TG 16:1_18:1_25:0

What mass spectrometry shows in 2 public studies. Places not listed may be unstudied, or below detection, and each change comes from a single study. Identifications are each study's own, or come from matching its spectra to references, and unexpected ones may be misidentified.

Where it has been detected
  HCT116 spheroids (Homo sapiens)  1 study
  HT-29 spheroids (Homo sapiens)  1 study
  MIA PaCa-2 cells (Homo sapiens)  1 study